== SPATA2L Spermatogenesis-associated protein 2-like protein, Homo sapiens ==

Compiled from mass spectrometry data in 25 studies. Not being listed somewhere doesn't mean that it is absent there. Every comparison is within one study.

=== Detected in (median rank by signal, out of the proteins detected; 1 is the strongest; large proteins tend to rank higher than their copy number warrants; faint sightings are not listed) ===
• Merkel cell carcinoma xenograft tumor (Homo sapiens with Mus musculus); no. 4400 of 11000 (1 study)
• IMR-90 cells; no. 4000 of 7500 (1 study)
• prefrontal cortex; no. 4800 of 8500 (1 study)
• iPSC-derived dopaminergic neurons; no. 5900 of 8800 (1 study)
• kidney tubular epithelial cells; no. 6400 of 9200 (1 study)

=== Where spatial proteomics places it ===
• cytosol; NCI-H2009 cells

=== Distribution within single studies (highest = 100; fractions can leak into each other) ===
• HCC70 cells 100, BT-549 cells 93, HCC1954 cells 72, HCC1187 cells 62, down to SK-BR-3 cells 38
• BT-20 cells 100, SUM149PT cells 85, T47D cells 46, CAL-51 cells 46, down to MDA-MB-157 cells 40
• TALL-104 cells 100, Kasumi-10 cells 58, CCRF-HSB-2 cells 46, CCRF-SB cells 44, down to HPB-ALL cells 10

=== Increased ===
• cultured human cells (FamC set) | Torin vs DMSO | 1.4-fold (n=4)
• human HEK293T cells | miR-34a vs negative control siRNA | 1.6-fold (n=5)
• human HEK293T cells | abasic-modified miR-34a vs negative control siRNA | 1.6-fold (n=5)
• human hiPSC-derived Ngn2-induced neurons vs human hiPSCs | Ngn2-induced neurons (18 days) vs hiPSCs | 7.4-fold (n=2)
• human JMSU1 bladder cancer cells | erdafitinib-resistant vs parental | 2.9-fold (n=3)
• human KASUMI-2 acute lymphoblastic leukemia cells | triciribine (24 h) vs DMSO (24 h) | 1.3-fold (n=4)

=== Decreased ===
• human Calu-3 lung adenocarcinoma cells | ancestral SARS-CoV-2 (7 days) vs UV-inactivated ancestral virus | 1.3-fold (n=3)
• human Calu-3 lung adenocarcinoma cells | alpha variant SARS-CoV-2 (7 days) vs not infected | 1.4-fold (n=3)
• human HCT-116 colon cancer cells | CB039 (24 h) vs DMSO | quantified only in DMSO (n=4)
• proliferative early-passage human IMR90 lung fibroblasts | DMAG-17 (3 days) vs untreated | 4.4-fold (n=3)
• PMA-differentiated human THP-1 macrophages | MVA infection (4 h) vs mock-infected (4 h) | 1.7-fold (n=2)
• PMA-differentiated human THP-1 macrophages | MVA infection (12 h) vs mock-infected (12 h) | 2.5-fold (n=2)
• PMA-differentiated human THP-1 macrophages | MVA infection with cytosine arabinoside (12 h) vs mock-infected (12 h) | 1.9-fold (n=2)
• human U251 glioblastoma cells under continuous temozolomide treatment | temozolomide for 21 days vs untreated | 2-fold (n=5)
• human WI-38 fibroblast cells | aging vs control | 5.4-fold

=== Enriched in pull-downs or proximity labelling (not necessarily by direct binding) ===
• streptavidin pull-downs of biotinylated proteins from human HEK293 DPP9 knockout Flp-In T-REx cells | HA-miniTurboID-DPP9 S730A pull-down vs cells without bait, both with thapsigargin | quantified only in mTB-DPP9 S730A bait (n=2)
• streptavidin pull-downs from human HEK293T (Flp-In T-REx 293) cells with tetracycline-induced expression of the biotin ligase BirA*, grown with biotin | PSMC2-BirA* pull-down vs BirA* alone | 4.4-fold (n=4)

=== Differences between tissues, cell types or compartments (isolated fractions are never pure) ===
• Homo sapiens CD4+ T cells | nucleus vs cytosol, resting cells | 3.6-fold lower (n=3)
• Homo sapiens CD4+ T cells | membrane/organelle fraction vs cytosol, resting cells | 2.4-fold lower (n=3)

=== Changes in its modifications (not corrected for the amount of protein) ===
• S217 phosphorylation (Q8IUW3): human RPE-1 retinal pigment epithelial cells | DYRK1A(WT)-SFB overexpression vs parental | 1.4-fold higher (n=4)
• S217 phosphorylation (Q8IUW3): human RPE-1 retinal pigment epithelial cells | kinase-dead DYRK1A(K188R)-SFB vs wild-type DYRK1A-SFB overexpression | 1.5-fold lower (n=4)
• S317 phosphorylation (Q8IUW3): human cardiac myocytes (HCM) in culture | 10% serum (10 min) vs untreated | 2.1-fold higher (n=4)
• S317 phosphorylation (Q8IUW3): human ML-1 cells | 10% serum (10 min) vs untreated | 5.1-fold higher (n=4)
• S317 phosphorylation (Q8IUW3): human retinal pigment epithelial cells | okadaic acid vs untreated | 1.6-fold lower (n=3)
• S317 phosphorylation (Q8IUW3): human skin-derived mast cells cultured from skin | SCF (8 min) vs untreated | 1.8-fold higher (n=3)
• S317 phosphorylation (Q8IUW3): human skin-derived mast cells cultured from foreskin tissue | SCF (8 min) vs untreated | 1.8-fold higher (n=3)